# Proteome changes after fibrillarin (FBL) knockdown in human cultured cells at 96 hours (1 to 361 of 1084)

Fibrillarin (FBL) is the rRNA 2'-O-methyltransferase at the core of box C/D small nucleolar ribonucleoproteins, and it is required for ribosome production. Human cultured cells were given an FBL knockdown or a scrambled control. Their whole-cell proteomes were compared by TMT mass spectrometry after 96 hours.

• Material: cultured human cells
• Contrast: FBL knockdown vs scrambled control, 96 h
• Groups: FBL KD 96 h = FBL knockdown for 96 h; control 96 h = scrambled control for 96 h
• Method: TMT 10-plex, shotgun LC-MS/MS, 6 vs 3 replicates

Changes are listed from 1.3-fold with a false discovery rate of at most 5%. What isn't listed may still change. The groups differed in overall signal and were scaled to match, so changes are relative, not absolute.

Of 7492 proteins compared, 514 were higher and 570 lower in “FBL KD 96 h” than in “control 96 h”.

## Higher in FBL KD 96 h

| Symbol | Protein name | Fold change |
| --- | --- | --- |
| AREG | Amphiregulin | 3.3× |
| CACUL1 | CDK2-associated and cullin domain-containing protein 1 | 3× |
| CD82 | CD82 antigen | 2.8× |
| LZTFL1 | Leucine zipper transcription factor-like protein 1 | 2.7× |
| CD83 | CD83 antigen | 2.6× |
| GARRE1 | Granule associated Rac and RHOG effector protein 1 | 2.4× |
| GNG5 | Guanine nucleotide-binding protein G(I)/G(S)/G(O) subunit gamma-5 | 2.4× |
| KDELR1 | ER lumen protein-retaining receptor 1 | 2.3× |
| SCFD1 | Sec1 family domain-containing protein 1 | 2.3× |
| BIN1 | Myc box-dependent-interacting protein 1 | 2.2× |
| CFDP1 | Craniofacial development protein 1 | 2.2× |
| EVI2B | Protein EVI2B | 2.2× |
| CYP1B1 | Cytochrome P450 1B1 | 2.2× |
| GBP2 | Guanylate-binding protein 2 | 2.2× |
| TYW1 | S-adenosyl-L-methionine-dependent tRNA 4-demethylwyosine synthase TYW1 | 2.2× |
| CD74 | HLA class II histocompatibility antigen gamma chain | 2.1× |
| CIRBP | Cold-inducible RNA-binding protein | 2.1× |
| PCDHGB1 | Protocadherin gamma-B1 | 2.1× |
| CHRAC1 | Chromatin accessibility complex protein 1 | 2.1× |
| COL13A1 | Collagen alpha-1(XIII) chain | 2× |
| ANKH | Mineralization regulator ANKH | 2× |
| EGFR | Epidermal growth factor receptor | 2× |
| COX7C | Cytochrome c oxidase subunit 7C, mitochondrial | 2× |
| SYAP1 | Synapse-associated protein 1 | 2× |
| AGR2 | Anterior gradient protein 2 homolog | 2× |
| RNF187 | E3 ubiquitin-protein ligase RNF187 | 2× |
| NECTIN3 | Nectin-3 | 2× |
| AKR1B1 | Aldo-keto reductase family 1 member B1 | 2× |
| ECE1 | Endothelin-converting enzyme 1 | 1.9× |
| SLC30A6 | Zinc transporter 6 | 1.9× |
| RABL6 | Rab-like protein 6 | 1.9× |
| AZI2 | 5-azacytidine-induced protein 2 | 1.9× |
| OPTN | Optineurin | 1.9× |
| SAPCD2 | Suppressor APC domain-containing protein 2 | 1.9× |
| PAG1 | Phosphoprotein associated with glycosphingolipid-enriched microdomains 1 | 1.9× |
| EXTL2 | Exostosin-like 2 | 1.9× |
| POU2F2 | POU domain, class 2, transcription factor 2 | 1.9× |
| ATPAF1 | ATP synthase mitochondrial F1 complex assembly factor 1 | 1.9× |
| GBP3 | Guanylate-binding protein 3 | 1.9× |
| ERGIC2 | Endoplasmic reticulum-Golgi intermediate compartment protein 2 | 1.9× |
| CRACR2A | EF-hand calcium-binding domain-containing protein 4B | 1.8× |
| SSH2 | Protein phosphatase Slingshot homolog 2 | 1.8× |
| RANBP6 | Ran-binding protein 6 | 1.8× |
| CARHSP1 | Calcium-regulated heat-stable protein 1 | 1.8× |
| SEMA3A | Semaphorin-3A | 1.8× |
| STX17 | Syntaxin-17 | 1.8× |
| BCL2L12 | Bcl-2-like protein 12 | 1.8× |
| STX18 | Syntaxin-18 | 1.8× |
| WFS1 | Wolframin | 1.8× |
| BMP4 | Bone morphogenetic protein 4 | 1.8× |
| MINDY2 | Ubiquitin carboxyl-terminal hydrolase MINDY-2 | 1.8× |
| CYP2S1 | Cytochrome P450 2S1 | 1.8× |
| PBXIP1 | Pre-B-cell leukemia transcription factor-interacting protein 1 | 1.8× |
| ANKRD40 | Ankyrin repeat domain-containing protein 40 | 1.8× |
| PLXNA2 | Plexin-A2 | 1.8× |
| FAM3C | Protein FAM3C | 1.8× |
| PGPEP1 | Pyroglutamyl-peptidase 1 | 1.8× |
| GALNT3 | Polypeptide N-acetylgalactosaminyltransferase 3 | 1.8× |
| PLCD3 | 1-phosphatidylinositol 4,5-bisphosphate phosphodiesterase delta-3 | 1.8× |
| GCNT2 | N-acetyllactosaminide beta-1,6-N-acetylglucosaminyl-transferase | 1.8× |
| LRRFIP1 | Leucine-rich repeat flightless-interacting protein 1 | 1.8× |
| CCNYL1 | Cyclin-Y-like protein 1 | 1.8× |
| SYTL4 | Synaptotagmin-like protein 4 | 1.8× |
| CFB | Complement factor B | 1.8× |
| HRH1 | Histamine H1 receptor | 1.8× |
| GALNT4 | Polypeptide N-acetylgalactosaminyltransferase 4 | 1.8× |
| SDC4 | Syndecan-4 | 1.8× |
| SFXN3 | Sideroflexin-3 | 1.8× |
| DCTPP1 | dCTP pyrophosphatase 1 | 1.8× |
| ABCA1 | Phospholipid-transporting ATPase ABCA1 | 1.7× |
| GOLGA4 | Golgin subfamily A member 4 | 1.7× |
| TMEM63A | Mechanosensitive cation channel TMEM63A | 1.7× |
| RABEP1 | Rab GTPase-binding effector protein 1 | 1.7× |
| MAPRE2 | Microtubule-associated protein RP/EB family member 2 | 1.7× |
| GALNT2 | Polypeptide N-acetylgalactosaminyltransferase 2 | 1.7× |
| CCDC90B | Coiled-coil domain-containing protein 90B, mitochondrial | 1.7× |
| PLXNA1 | Plexin-A1 | 1.7× |
| DTX2 | Probable E3 ubiquitin-protein ligase DTX2 | 1.7× |
| CDKN1B | Cyclin-dependent kinase inhibitor 1B | 1.7× |
| LZIC | Protein LZIC | 1.7× |
| TMEM184C | Transmembrane protein 184C | 1.7× |
| HPCAL1 | Hippocalcin-like protein 1 | 1.7× |
| PTRHD1 | Putative peptidyl-tRNA hydrolase PTRHD1 | 1.7× |
| GPATCH4 | G patch domain-containing protein 4 | 1.7× |
| IFT22 | Intraflagellar transport protein 22 homolog | 1.7× |
| SHB | SH2 domain-containing adapter protein B | 1.7× |
| STK10 | Serine/threonine-protein kinase 10 | 1.7× |
| DHX32 | Putative pre-mRNA-splicing factor ATP-dependent RNA helicase DHX32 | 1.7× |
| EFNB2 | Ephrin-B2 | 1.7× |
| NPEPPS | Puromycin-sensitive aminopeptidase | 1.7× |
| FAM107B | Protein FAM107B | 1.7× |
| MINDY1 | Ubiquitin carboxyl-terminal hydrolase MINDY-1 | 1.7× |
| SPTLC3 | Serine palmitoyltransferase 3 | 1.7× |
| PTGES | Prostaglandin E synthase | 1.7× |
| CDC37L1 | Hsp90 co-chaperone Cdc37-like 1 | 1.7× |
| KIAA0319L | Dyslexia-associated protein KIAA0319-like protein | 1.7× |
| EDRF1 | Erythroid differentiation-related factor 1 | 1.7× |
| PLLP | Plasmolipin | 1.7× |
| ARHGEF3 | Rho guanine nucleotide exchange factor 3 | 1.7× |
| APOL3 | Apolipoprotein L3 | 1.6× |
| LSR | Lipolysis-stimulated lipoprotein receptor | 1.6× |
| TMEM87A | Transmembrane protein 87A | 1.6× |
| TSPAN6 | Tetraspanin-6 | 1.6× |
| DOCK5 | Dedicator of cytokinesis protein 5 | 1.6× |
| IGF2BP3 | Insulin-like growth factor 2 mRNA-binding protein 3 | 1.6× |
| PRCP | Lysosomal Pro-X carboxypeptidase | 1.6× |
| MECP2 | Methyl-CpG-binding protein 2 | 1.6× |
| IGFBP7 | Insulin-like growth factor-binding protein 7 | 1.6× |
| ANO6 | Anoctamin-6 | 1.6× |
| WHAMM | WASP homolog-associated protein with actin, membranes and microtubules | 1.6× |
| DPY19L1 | Protein C-mannosyl-transferase DPY19L1 | 1.6× |
| PPA2 | Inorganic pyrophosphatase 2, mitochondrial | 1.6× |
| OSMR | Oncostatin-M-specific receptor subunit beta | 1.6× |
| TMEM104 | Transmembrane protein 104 | 1.6× |
| ATP7A | Copper-transporting ATPase 1 | 1.6× |
| TUSC3 | Dolichyl-diphosphooligosaccharide--protein glycosyltransferase subunit TUSC3 | 1.6× |
| IFT81 | Intraflagellar transport protein 81 homolog | 1.6× |
| GBP1 | Guanylate-binding protein 1 | 1.6× |
| EXTL3 | Exostosin-like 3 | 1.6× |
| NCKAP5L | Nck-associated protein 5-like | 1.6× |
| NCEH1 | Neutral cholesterol ester hydrolase 1 | 1.6× |
| PLXNA3 | Plexin-A3 | 1.6× |
| DNAJC7 | DnaJ homolog subfamily C member 7 | 1.6× |
| ROR1 | Inactive tyrosine-protein kinase transmembrane receptor ROR1 | 1.6× |
| KLHL4 | Kelch-like protein 4 | 1.6× |
| COL8A1 | Collagen alpha-1(VIII) chain | 1.6× |
| CBX1 | Chromobox protein homolog 1 | 1.6× |
| MINDY3 | Ubiquitin carboxyl-terminal hydrolase MINDY-3 | 1.6× |
| IFT74 | Intraflagellar transport protein 74 homolog | 1.6× |
| CLGN | Calmegin | 1.6× |
| STEAP3 | Metalloreductase STEAP3 | 1.6× |
| STX5 | Syntaxin-5 | 1.6× |
| SLC6A6 | Sodium- and chloride-dependent taurine transporter | 1.6× |
| TRIM16 | Tripartite motif-containing protein 16 | 1.6× |
| FKBPL | FK506-binding protein-like | 1.6× |
| SNX16 | Sorting nexin-16 | 1.6× |
| CDKN2C | Cyclin-dependent kinase 4 inhibitor C | 1.6× |
| SSNA1 | Microtubule nucleation factor SSNA1 | 1.6× |
| RBM19 | Probable RNA-binding protein 19 | 1.6× |
| MIEF1 | Mitochondrial dynamics protein MIEF1 | 1.6× |
| AK6 | Adenylate kinase isoenzyme 6 | 1.6× |
| NCOA1 | Nuclear receptor coactivator 1 | 1.6× |
| PITHD1 | PITH domain-containing protein 1 | 1.6× |
| CTSD | Cathepsin D | 1.6× |
| FUT8 | Alpha-(1,6)-fucosyltransferase | 1.6× |
| ZNF346 | Zinc finger protein 346 | 1.6× |
| PPL | Periplakin | 1.6× |
| IFRD1 | Interferon-related developmental regulator 1 | 1.6× |
| UBN2 | Ubinuclein-2 | 1.6× |
| HIRIP3 | HIRA-interacting protein 3 | 1.6× |
| LRRC8A | Volume-regulated anion channel subunit LRRC8A | 1.6× |
| KIAA1671 | Uncharacterized protein KIAA1671 | 1.6× |
| CTH | Cystathionine gamma-lyase | 1.6× |
| NT5E | 5'-nucleotidase | 1.6× |
| GGCX | Vitamin K-dependent gamma-carboxylase | 1.5× |
| RALBP1 | RalA-binding protein 1 | 1.5× |
| IQCB1 | IQ calmodulin-binding motif-containing protein 1 | 1.5× |
| RNF19A | E3 ubiquitin-protein ligase RNF19A | 1.5× |
| TSC22D4 | TSC22 domain family protein 4 | 1.5× |
| LRIG2 | Leucine-rich repeats and immunoglobulin-like domains protein 2 | 1.5× |
| PMS2P11 | Putative postmeiotic segregation increased 2-like protein 11 | 1.5× |
| ATF6 | Cyclic AMP-dependent transcription factor ATF-6 alpha | 1.5× |
| SERPINH1 | Serpin H1 | 1.5× |
| EPN1 | Epsin-1 | 1.5× |
| PEX11B | Peroxisomal membrane protein 11B | 1.5× |
| MGAT4B | Alpha-1,3-mannosyl-glycoprotein 4-beta-N-acetylglucosaminyltransferase B | 1.5× |
| DPP4 | Dipeptidyl peptidase 4 | 1.5× |
| MED30 | Mediator of RNA polymerase II transcription subunit 30 | 1.5× |
| DDX41 | Probable ATP-dependent RNA helicase DDX41 | 1.5× |
| SRP14 | Signal recognition particle 14 kDa protein | 1.5× |
| DAAM1 | Disheveled-associated activator of morphogenesis 1 | 1.5× |
| MYEF2 | Myelin expression factor 2 | 1.5× |
| ARMCX5 | Armadillo repeat-containing X-linked protein 5 | 1.5× |
| NUMA1 | Nuclear mitotic apparatus protein 1 | 1.5× |
| SORBS1 | Sorbin and SH3 domain-containing protein 1 | 1.5× |
| CIAO2A | Cytosolic iron-sulfur assembly component 2A | 1.5× |
| HLA-B | HLA class I histocompatibility antigen, B alpha chain | 1.5× |
| BMP1 | Bone morphogenetic protein 1 | 1.5× |
| TIMM17B | Mitochondrial import inner membrane translocase subunit Tim17-B | 1.5× |
| PTPRE | Receptor-type tyrosine-protein phosphatase epsilon | 1.5× |

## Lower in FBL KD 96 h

| Gene | Protein | Fold change |
| --- | --- | --- |
| MT1H | Metallothionein-1H | 3.6× |
| MT1A | Metallothionein-1A | 3.5× |
| MT2A | Metallothionein-2 | 3.4× |
| MT1X | Metallothionein-1X | 3.4× |
| NPAT | Protein NPAT | 3.3× |
| PTMA | Prothymosin alpha | 3.2× |
| ANXA2 | Annexin A2 | 3.1× |
| MDK | Midkine | 3.1× |
| MT1E | Metallothionein-1E | 2.8× |
| AHNAK | Neuroblast differentiation-associated protein AHNAK | 2.8× |
| ZBTB40 | Zinc finger and BTB domain-containing protein 40 | 2.8× |
| MYO5C | Unconventional myosin-Vc | 2.8× |
| CCDC18 | Coiled-coil domain-containing protein 18 | 2.7× |
| FABP5P3 | Putative fatty acid-binding protein 5-like protein 3 | 2.5× |
| MEA1 | Male-enhanced antigen 1 | 2.5× |
| FBL | rRNA 2'-O-methyltransferase fibrillarin | 2.4× |
| RRM1 | Ribonucleoside-diphosphate reductase large subunit | 2.3× |
| NT5DC3 | 5'-nucleotidase domain-containing protein 3 | 2.2× |
| MT1L | Metallothionein-1L | 2.2× |
| MT1F | Metallothionein-1F | 2.2× |
| MT1B | Metallothionein-1B | 2.2× |
| MMP1 | Interstitial collagenase | 2.1× |
| PLEKHA6 | Pleckstrin homology domain-containing family A member 6 | 2.1× |
| MAPT | Microtubule-associated protein tau | 2.1× |
| CDCA7L | Cell division cycle-associated 7-like protein | 2.1× |
| CSRP2 | Cysteine and glycine-rich protein 2 | 2× |
| RPS29 | Small ribosomal subunit protein uS14 | 2× |
| MTARC1 | Mitochondrial amidoxime-reducing component 1 | 2× |
| ARHGAP22 | Rho GTPase-activating protein 22 | 2× |
| AKAP12 | A-kinase anchor protein 12 | 2× |
| SMTN | Smoothelin | 2× |
| NOP58 | Nucleolar protein 58 | 2× |
| TTC12 | Tetratricopeptide repeat protein 12 | 2× |
| MELTF | Melanotransferrin | 2× |
| RRM2 | Ribonucleoside-diphosphate reductase subunit M2 | 2× |
| ARHGAP29 | Rho GTPase-activating protein 29 | 2× |
| FAM210B | Protein FAM210B, mitochondrial | 1.9× |
| PBK | Lymphokine-activated killer T-cell-originated protein kinase | 1.9× |
| MKI67 | Proliferation marker protein Ki-67 | 1.9× |
| TK1 | Thymidine kinase, cytosolic | 1.9× |
| CAPRIN2 | Caprin-2 | 1.9× |
| ZNF114 | Zinc finger protein 114 | 1.9× |
| CYP51A1 | Lanosterol 14-alpha demethylase | 1.9× |
| FADS2 | Acyl-CoA 6-desaturase | 1.9× |
| IL13RA2 | Interleukin-13 receptor subunit alpha-2 | 1.9× |
| TANC2 | Protein TANC2 | 1.9× |
| PAK2 | Serine/threonine-protein kinase PAK 2 | 1.9× |
| HINT3 | Adenosine 5'-monophosphoramidase HINT3 | 1.9× |
| NUF2 | Kinetochore protein Nuf2 | 1.9× |
| CSPG4 | Chondroitin sulfate proteoglycan 4 | 1.9× |
| CCN2 | CCN family member 2 | 1.9× |
| TYMS | Thymidylate synthase | 1.9× |
| UGT8 | 2-hydroxyacylsphingosine 1-beta-galactosyltransferase | 1.9× |
| HMGCS1 | Hydroxymethylglutaryl-CoA synthase, cytoplasmic | 1.8× |
| PM20D2 | Xaa-Arg dipeptidase | 1.8× |
| NDC80 | Kinetochore protein NDC80 homolog | 1.8× |
| AHNAK2 | Protein AHNAK2 | 1.8× |
| PLOD2 | Procollagen-lysine,2-oxoglutarate 5-dioxygenase 2 | 1.8× |
| CDKN1A | Cyclin-dependent kinase inhibitor 1 | 1.8× |
| RASSF2 | Ras association domain-containing protein 2 | 1.8× |
| PAK1 | Serine/threonine-protein kinase PAK 1 | 1.8× |
| MGST1 | Microsomal glutathione S-transferase 1 | 1.8× |
| FAU | Ubiquitin-like FUBI-ribosomal protein eS30 fusion protein | 1.8× |
| RPL10 | Large ribosomal subunit protein uL16 | 1.8× |
| RPL29 | Large ribosomal subunit protein eL29 | 1.8× |
| MCAM | Cell surface glycoprotein MUC18 | 1.8× |
| CYBA | Cytochrome b-245 light chain | 1.8× |
| SNTA1 | Alpha-1-syntrophin | 1.7× |
| FBLIM1 | Filamin-binding LIM protein 1 | 1.7× |
| RPL19 | Large ribosomal subunit protein eL19 | 1.7× |
| FDFT1 | Squalene synthase | 1.7× |
| MSLN | Mesothelin | 1.7× |
| RPL37 | Large ribosomal subunit protein eL37 | 1.7× |
| NCBP2AS2 | Protein NCBP2AS2 | 1.7× |
| IFIT5 | Interferon-induced protein with tetratricopeptide repeats 5 | 1.7× |
| CDC42EP1 | Cdc42 effector protein 1 | 1.7× |
| DSP | Desmoplakin | 1.7× |
| NOP56 | Nucleolar protein 56 | 1.7× |
| RPL35 | Large ribosomal subunit protein uL29 | 1.7× |
| NR2F6 | Nuclear receptor subfamily 2 group F member 6 | 1.7× |
| FHL1 | Four and a half LIM domains protein 1 | 1.7× |
| SH3PXD2B | SH3 and PX domain-containing protein 2B | 1.7× |
| NR2F2 | COUP transcription factor 2 | 1.7× |
| CETN3 | Centrin-3 | 1.7× |
| ACADVL | Very long-chain specific acyl-CoA dehydrogenase, mitochondrial | 1.7× |
| VPS13A | Intermembrane lipid transfer protein VPS13A | 1.7× |
| GLIPR2 | Golgi-associated plant pathogenesis-related protein 1 | 1.7× |
| L1CAM | Neural cell adhesion molecule L1 | 1.7× |
| GMNN | Geminin | 1.7× |
| RPS15 | Small ribosomal subunit protein uS19 | 1.7× |
| OBI1 | ORC ubiquitin ligase 1 | 1.7× |
| RPL21 | Large ribosomal subunit protein eL21 | 1.7× |
| ENTPD3 | Ectonucleoside triphosphate diphosphohydrolase 3 | 1.7× |
| SLC7A2 | Cationic amino acid transporter 2 | 1.7× |
| PNMA2 | Paraneoplastic antigen Ma2 | 1.7× |
| ZNF800 | Zinc finger protein 800 | 1.7× |
| CLPP | ATP-dependent Clp protease proteolytic subunit, mitochondrial | 1.7× |
| ADAM15 | Disintegrin and metalloproteinase domain-containing protein 15 | 1.7× |
| PACSIN3 | Protein kinase C and casein kinase substrate in neurons protein 3 | 1.7× |
| ICAM5 | Intercellular adhesion molecule 5 | 1.7× |
| NKIRAS1 | NF-kappa-B inhibitor-interacting Ras-like protein 1 | 1.7× |
| APPL1 | DCC-interacting protein 13-alpha | 1.7× |
| ARHGEF26 | Rho guanine nucleotide exchange factor 26 | 1.7× |
| GHITM | Growth hormone-inducible transmembrane protein | 1.7× |
| LLGL2 | LLGL scribble cell polarity complex component 2 | 1.7× |
| MAP1B | Microtubule-associated protein 1B | 1.7× |
| CAMK1 | Calcium/calmodulin-dependent protein kinase type 1 | 1.7× |
| RPS26P11 | Putative ribosomal protein eS26-like | 1.7× |
| MTDH | Protein LYRIC | 1.7× |
| PDSS1 | All trans-polyprenyl-diphosphate synthase PDSS1 | 1.6× |
| RPL31 | Large ribosomal subunit protein eL31 | 1.6× |
| HMGB2 | High mobility group protein B2 | 1.6× |
| AASDHPPT | L-aminoadipate-semialdehyde dehydrogenase-phosphopantetheinyl transferase | 1.6× |
| VRK1 | Serine/threonine-protein kinase VRK1 | 1.6× |
| CNTNAP1 | Contactin-associated protein 1 | 1.6× |
| PROCR | Endothelial protein C receptor | 1.6× |
| RPIA | Ribose-5-phosphate isomerase | 1.6× |
| FHL2 | Four and a half LIM domains protein 2 | 1.6× |
| ENDOG | Endonuclease G, mitochondrial | 1.6× |
| PLK1 | Serine/threonine-protein kinase PLK1 | 1.6× |
| RPL39 | Large ribosomal subunit protein eL39 | 1.6× |
| MAP3K20 | Mitogen-activated protein kinase kinase kinase 20 | 1.6× |
| GPD1L | Glycerol-3-phosphate dehydrogenase 1-like protein | 1.6× |
| RPS18 | Small ribosomal subunit protein uS13 | 1.6× |
| RPS27L | Ribosomal protein eS27-like | 1.6× |
| RPL27A | Large ribosomal subunit protein uL15 | 1.6× |
| RPS15A | Small ribosomal subunit protein uS8 | 1.6× |
| ALDH1A3 | Retinaldehyde dehydrogenase 3 | 1.6× |
| RPS25 | Small ribosomal subunit protein eS25 | 1.6× |
| ACOT4 | Peroxisomal succinyl-coenzyme A thioesterase | 1.6× |
| UAP1 | UDP-N-acetylhexosamine pyrophosphorylase | 1.6× |
| FASN | Fatty acid synthase | 1.6× |
| PLCD1 | 1-phosphatidylinositol 4,5-bisphosphate phosphodiesterase delta-1 | 1.6× |
| DLGAP5 | Disks large-associated protein 5 | 1.6× |
| FMC1 | Protein FMC1 homolog | 1.6× |
| CNN3 | Calponin-3 | 1.6× |
| PRC1 | Protein regulator of cytokinesis 1 | 1.6× |
| RRP36 | Ribosomal RNA processing protein 36 homolog | 1.6× |
| CPNE7 | Copine-7 | 1.6× |
| SPTLC2 | Serine palmitoyltransferase 2 | 1.6× |
| PIEZO1 | Piezo-type mechanosensitive ion channel component 1 | 1.6× |
| PRKAR1B | cAMP-dependent protein kinase type I-beta regulatory subunit | 1.6× |
| EIF1AX | Eukaryotic translation initiation factor 1A, X-chromosomal | 1.6× |
| ANLN | Anillin | 1.6× |
| ARSB | Arylsulfatase B | 1.6× |
| NCS1 | Neuronal calcium sensor 1 | 1.6× |
| DYNLT1 | Dynein light chain Tctex-type 1 | 1.6× |
| DHFR | Dihydrofolate reductase | 1.6× |
| FAM111B | Serine protease FAM111B | 1.6× |
| CPNE2 | Copine-2 | 1.6× |
| SWSAP1 | ATPase SWSAP1 | 1.6× |
| KIF18A | Kinesin-like protein KIF18A | 1.6× |
| ZNF761 | Zinc finger protein 761 | 1.6× |
| TSN | Translin | 1.6× |
| CRYL1 | Lambda-crystallin homolog | 1.6× |
| KIF20B | Kinesin-like protein KIF20B | 1.6× |
| CIT | Citron Rho-interacting kinase | 1.6× |
| ERRFI1 | ERBB receptor feedback inhibitor 1 | 1.6× |
| SERPINE1 | Plasminogen activator inhibitor 1 | 1.5× |
| RPL13 | Large ribosomal subunit protein eL13 | 1.5× |
| STAU2 | Double-stranded RNA-binding protein Staufen homolog 2 | 1.5× |
| TSPYL1 | Testis-specific Y-encoded-like protein 1 | 1.5× |
| RPS6 | Small ribosomal subunit protein eS6 | 1.5× |
| MBOAT2 | Membrane-bound glycerophospholipid O-acyltransferase 2 | 1.5× |
| NANP | N-acylneuraminate-9-phosphatase | 1.5× |
| GSDME | Gasdermin-E | 1.5× |
| RPL17 | Large ribosomal subunit protein uL22 | 1.5× |
| HMCES | Abasic site processing protein HMCES | 1.5× |
| PYCR2 | Pyrroline-5-carboxylate reductase 2 | 1.5× |
| NOM1 | Nucleolar MIF4G domain-containing protein 1 | 1.5× |
| NR2F1 | COUP transcription factor 1 | 1.5× |
| SMYD2 | N-lysine methyltransferase SMYD2 | 1.5× |
| MAP9 | Microtubule-associated protein 9 | 1.5× |
| RPS9 | Small ribosomal subunit protein uS4 | 1.5× |
| JPT1 | Jupiter microtubule associated homolog 1 | 1.5× |
| RIF1 | Telomere-associated protein RIF1 | 1.5× |
| PTDSS1 | Phosphatidylserine synthase 1 | 1.5× |
| RPS8 | Small ribosomal subunit protein eS8 | 1.5× |
| CD2AP | CD2-associated protein | 1.5× |
| RPL24 | Large ribosomal subunit protein eL24 | 1.5× |
| CHCHD4 | Mitochondrial intermembrane space import and assembly protein 40 | 1.5× |

A whole family of metallothioneins (MT1A, MT1E, MT1F, MT1H, MT1X, MT2A and others) falls two- to more than three-fold. The ribosomal protein RPS29 is also lower. On the rising side are EGFR and its ligand amphiregulin, together with immune-associated proteins such as CD74, CD83 and GBP2.